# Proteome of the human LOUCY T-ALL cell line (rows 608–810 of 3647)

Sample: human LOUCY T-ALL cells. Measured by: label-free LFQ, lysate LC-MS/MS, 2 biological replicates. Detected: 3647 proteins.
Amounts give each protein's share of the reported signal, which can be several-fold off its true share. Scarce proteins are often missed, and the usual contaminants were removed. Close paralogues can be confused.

{"Gene name": "TXNDC5", "Amount (%)": 0.026}
{"Gene name": "DDX46", "Amount (%)": 0.026}
{"Gene name": "GFPT1", "Amount (%)": 0.026}
{"Gene name": "ERO1A/ERO1B", "Amount (%)": 0.026}
{"Gene name": "SORD", "Amount (%)": 0.026}
{"Gene name": "HSP90AB2P", "Amount (%)": 0.026}
{"Gene name": "GLOD4", "Amount (%)": 0.026}
{"Gene name": "NAP1L4", "Amount (%)": 0.026}
{"Gene name": "RPL14", "Amount (%)": 0.026}
{"Gene name": "KDM1A", "Amount (%)": 0.026}
{"Gene name": "BTF3", "Amount (%)": 0.026}
{"Gene name": "UBE2V1", "Amount (%)": 0.026}
{"Gene name": "ADSS2/ADSS1", "Amount (%)": 0.026}
{"Gene name": "RAB6A/RAB6B/RAB6C", "Amount (%)": 0.026}
{"Gene name": "XPNPEP1", "Amount (%)": 0.026}
{"Gene name": "DOCK2", "Amount (%)": 0.025}
{"Gene name": "SNRPD1", "Amount (%)": 0.025}
{"Gene name": "CBX5", "Amount (%)": 0.025}
{"Gene name": "RAB14", "Amount (%)": 0.025}
{"Gene name": "PSPC1", "Amount (%)": 0.025}
{"Gene name": "FKBP3", "Amount (%)": 0.025}
{"Gene name": "CDC42/RHOJ/RHOQ", "Amount (%)": 0.025}
{"Gene name": "PRKAR1A", "Amount (%)": 0.025}
{"Gene name": "TUBA1C", "Amount (%)": 0.025}
{"Gene name": "UBAP2L", "Amount (%)": 0.025}
{"Gene name": "CLIC4", "Amount (%)": 0.025}
{"Gene name": "PDHA1/PDHA2", "Amount (%)": 0.025}
{"Gene name": "DYNLL1", "Amount (%)": 0.025}
{"Gene name": "RPL27A", "Amount (%)": 0.025}
{"Gene name": "GNB2", "Amount (%)": 0.025}
{"Gene name": "SEC13", "Amount (%)": 0.025}
{"Gene name": "MAGOHB", "Amount (%)": 0.025}
{"Gene name": "CPSF6", "Amount (%)": 0.025}
{"Gene name": "TMX1", "Amount (%)": 0.025}
{"Gene name": "AIMP1", "Amount (%)": 0.025}
{"Gene name": "ARHGEF2", "Amount (%)": 0.024}
{"Gene name": "KHDRBS1/KHDRBS2", "Amount (%)": 0.024}
{"Gene name": "RPL35", "Amount (%)": 0.024}
{"Gene name": "LRRC59", "Amount (%)": 0.024}
{"Gene name": "USO1/DENND4C", "Amount (%)": 0.024}
{"Gene name": "ATP2A3", "Amount (%)": 0.024}
{"Gene name": "EIF5B", "Amount (%)": 0.024}
{"Gene name": "RCC1", "Amount (%)": 0.024}
{"Gene name": "DIAPH1", "Amount (%)": 0.024}
{"Gene name": "ACTL6A/ACTL6B", "Amount (%)": 0.024}
{"Gene name": "DSTN", "Amount (%)": 0.024}
{"Gene name": "DYNC1I2", "Amount (%)": 0.024}
{"Gene name": "RARS1", "Amount (%)": 0.024}
{"Gene name": "UBE2L3", "Amount (%)": 0.024}
{"Gene name": "LSP1", "Amount (%)": 0.024}
{"Gene name": "RPS10/RPS10P5", "Amount (%)": 0.024}
{"Gene name": "CSNK2B", "Amount (%)": 0.024}
{"Gene name": "SMU1", "Amount (%)": 0.024}
{"Gene name": "RNH1", "Amount (%)": 0.024}
{"Gene name": "RPL24", "Amount (%)": 0.024}
{"Gene name": "GCN1", "Amount (%)": 0.024}
{"Gene name": "GOT1", "Amount (%)": 0.024}
{"Gene name": "ERP29", "Amount (%)": 0.024}
{"Gene name": "RPS17", "Amount (%)": 0.024}
{"Gene name": "RPLP1", "Amount (%)": 0.024}
{"Gene name": "PREP", "Amount (%)": 0.024}
{"Gene name": "VPS35", "Amount (%)": 0.024}
{"Gene name": "RAP1GDS1", "Amount (%)": 0.024}
{"Gene name": "MARCKSL1", "Amount (%)": 0.024}
{"Gene name": "PSMD7", "Amount (%)": 0.023}
{"Gene name": "RPL26", "Amount (%)": 0.023}
{"Gene name": "OAT", "Amount (%)": 0.023}
{"Gene name": "EIF4G2", "Amount (%)": 0.023}
{"Gene name": "DBN1", "Amount (%)": 0.023}
{"Gene name": "HSPA1B/HSPA1A", "Amount (%)": 0.023}
{"Gene name": "PRDX4", "Amount (%)": 0.023}
{"Gene name": "FARSB", "Amount (%)": 0.023}
{"Gene name": "DAZAP1", "Amount (%)": 0.023}
{"Gene name": "AHSA1", "Amount (%)": 0.023}
{"Gene name": "DCK", "Amount (%)": 0.023}
{"Gene name": "NCAPD2", "Amount (%)": 0.023}
{"Gene name": "EIF3M", "Amount (%)": 0.023}
{"Gene name": "RPS24", "Amount (%)": 0.023}
{"Gene name": "DLAT", "Amount (%)": 0.023}
{"Gene name": "PABPN1/BCL2L2/PABPN1L", "Amount (%)": 0.023}
{"Gene name": "LIG1", "Amount (%)": 0.023}
{"Gene name": "SRRM2", "Amount (%)": 0.023}
{"Gene name": "ANXA7", "Amount (%)": 0.023}
{"Gene name": "PSMD12", "Amount (%)": 0.023}
{"Gene name": "NOP56", "Amount (%)": 0.022}
{"Gene name": "PDS5A", "Amount (%)": 0.022}
{"Gene name": "HP1BP3", "Amount (%)": 0.022}
{"Gene name": "EIF2S2", "Amount (%)": 0.022}
{"Gene name": "IPO7", "Amount (%)": 0.022}
{"Gene name": "API5", "Amount (%)": 0.022}
{"Gene name": "MYL3", "Amount (%)": 0.022}
{"Gene name": "RPL38", "Amount (%)": 0.022}
{"Gene name": "TNPO1", "Amount (%)": 0.022}
{"Gene name": "DEK", "Amount (%)": 0.022}
{"Gene name": "PSME3", "Amount (%)": 0.022}
{"Gene name": "CHORDC1", "Amount (%)": 0.022}
{"Gene name": "DNMT1", "Amount (%)": 0.022}
{"Gene name": "DNAJC9", "Amount (%)": 0.022}
{"Gene name": "U2SURP", "Amount (%)": 0.022}
{"Gene name": "SH3BGRL", "Amount (%)": 0.022}
{"Gene name": "GLS", "Amount (%)": 0.022}
{"Gene name": "PFKL", "Amount (%)": 0.022}
{"Gene name": "SF1", "Amount (%)": 0.022}
{"Gene name": "RPL31", "Amount (%)": 0.022}
{"Gene name": "SART3", "Amount (%)": 0.022}
{"Gene name": "RPL35A", "Amount (%)": 0.022}
{"Gene name": "RPA2", "Amount (%)": 0.022}
{"Gene name": "GRB2", "Amount (%)": 0.022}
{"Gene name": "ALDH18A1", "Amount (%)": 0.021}
{"Gene name": "ARCN1", "Amount (%)": 0.021}
{"Gene name": "COX4I1", "Amount (%)": 0.021}
{"Gene name": "STK26/STK25", "Amount (%)": 0.021}
{"Gene name": "NCBP1", "Amount (%)": 0.021}
{"Gene name": "CDC5L", "Amount (%)": 0.021}
{"Gene name": "PSIP1", "Amount (%)": 0.021}
{"Gene name": "STAT1", "Amount (%)": 0.021}
{"Gene name": "NFKBIE", "Amount (%)": 0.021}
{"Gene name": "SRP14", "Amount (%)": 0.021}
{"Gene name": "HMGB3", "Amount (%)": 0.021}
{"Gene name": "JPT1", "Amount (%)": 0.021}
{"Gene name": "DCTN2", "Amount (%)": 0.02}
{"Gene name": "HADHB", "Amount (%)": 0.02}
{"Gene name": "ATXN2L", "Amount (%)": 0.02}
{"Gene name": "RPL37A/RPL37AP8", "Amount (%)": 0.02}
{"Gene name": "NSUN2", "Amount (%)": 0.02}
{"Gene name": "DECR1", "Amount (%)": 0.02}
{"Gene name": "CSK", "Amount (%)": 0.02}
{"Gene name": "TSN", "Amount (%)": 0.02}
{"Gene name": "ATP2A2/ATP2A1", "Amount (%)": 0.02}
{"Gene name": "GSS", "Amount (%)": 0.02}
{"Gene name": "ETFA", "Amount (%)": 0.02}
{"Gene name": "UGGT1/UGGT2", "Amount (%)": 0.02}
{"Gene name": "TMOD3/TMOD1", "Amount (%)": 0.02}
{"Gene name": "CKAP5", "Amount (%)": 0.02}
{"Gene name": "NAA15", "Amount (%)": 0.02}
{"Gene name": "DDX42", "Amount (%)": 0.02}
{"Gene name": "SNRNP40", "Amount (%)": 0.02}
{"Gene name": "DDX19A/DDX19B/DDX25", "Amount (%)": 0.02}
{"Gene name": "MZB1", "Amount (%)": 0.02}
{"Gene name": "AGPS", "Amount (%)": 0.02}
{"Gene name": "SNRPC", "Amount (%)": 0.02}
{"Gene name": "COX5A", "Amount (%)": 0.02}
{"Gene name": "RPL15", "Amount (%)": 0.02}
{"Gene name": "EDC4", "Amount (%)": 0.02}
{"Gene name": "RAE1", "Amount (%)": 0.02}
{"Gene name": "XRN2", "Amount (%)": 0.019}
{"Gene name": "AIP", "Amount (%)": 0.019}
{"Gene name": "MAPK14", "Amount (%)": 0.019}
{"Gene name": "PCMT1", "Amount (%)": 0.019}
{"Gene name": "RAB5C", "Amount (%)": 0.019}
{"Gene name": "UBA6", "Amount (%)": 0.019}
{"Gene name": "PITPNB", "Amount (%)": 0.019}
{"Gene name": "ARID1A", "Amount (%)": 0.019}
{"Gene name": "FXR1", "Amount (%)": 0.019}
{"Gene name": "UQCRC1", "Amount (%)": 0.019}
{"Gene name": "GLRX", "Amount (%)": 0.019}
{"Gene name": "UCHL5", "Amount (%)": 0.019}
{"Gene name": "ACAT2", "Amount (%)": 0.019}
{"Gene name": "NAMPT", "Amount (%)": 0.019}
{"Gene name": "TARDBP", "Amount (%)": 0.019}
{"Gene name": "PSMB3", "Amount (%)": 0.019}
{"Gene name": "PRKCA/PRKCG", "Amount (%)": 0.019}
{"Gene name": "ELMO1", "Amount (%)": 0.019}
{"Gene name": "PAPSS1", "Amount (%)": 0.019}
{"Gene name": "PSMD14", "Amount (%)": 0.019}
{"Gene name": "DLD", "Amount (%)": 0.019}
{"Gene name": "SUGT1", "Amount (%)": 0.019}
{"Gene name": "CCAR1", "Amount (%)": 0.019}
{"Gene name": "DDT/DDTL", "Amount (%)": 0.019}
{"Gene name": "NOP58", "Amount (%)": 0.019}
{"Gene name": "GYG1", "Amount (%)": 0.019}
{"Gene name": "CDV3", "Amount (%)": 0.019}
{"Gene name": "AIFM1", "Amount (%)": 0.019}
{"Gene name": "BLMH", "Amount (%)": 0.019}
{"Gene name": "BOLA2", "Amount (%)": 0.019}
{"Gene name": "EIF4B", "Amount (%)": 0.018}
{"Gene name": "FAM98B", "Amount (%)": 0.018}
{"Gene name": "SUMO1", "Amount (%)": 0.018}
{"Gene name": "TCERG1", "Amount (%)": 0.018}
{"Gene name": "EIF3K", "Amount (%)": 0.018}
{"Gene name": "DOCK8", "Amount (%)": 0.018}
{"Gene name": "CHERP", "Amount (%)": 0.018}
{"Gene name": "CD3E", "Amount (%)": 0.018}
{"Gene name": "EFHD2/EFHD1", "Amount (%)": 0.018}
{"Gene name": "CPT1A", "Amount (%)": 0.018}
{"Gene name": "ATP6V1A", "Amount (%)": 0.018}
{"Gene name": "H1-4/H1-1/H1-6", "Amount (%)": 0.018}
{"Gene name": "RPL29", "Amount (%)": 0.018}
{"Gene name": "MAP4", "Amount (%)": 0.018}
{"Gene name": "RTRAF", "Amount (%)": 0.018}
{"Gene name": "PEPD", "Amount (%)": 0.018}
{"Gene name": "SLIRP", "Amount (%)": 0.018}
{"Gene name": "PDCD5", "Amount (%)": 0.018}
{"Gene name": "GRHPR", "Amount (%)": 0.018}
{"Gene name": "ESYT1", "Amount (%)": 0.018}
{"Gene name": "CYFIP2", "Amount (%)": 0.018}
{"Gene name": "SAR1A", "Amount (%)": 0.018}
{"Gene name": "PNN", "Amount (%)": 0.018}
{"Gene name": "HSD17B4", "Amount (%)": 0.018}
{"Gene name": "RANGAP1", "Amount (%)": 0.018}
{"Gene name": "SRSF11", "Amount (%)": 0.018}
{"Gene name": "DBNL", "Amount (%)": 0.018}
{"Gene name": "ILK", "Amount (%)": 0.018}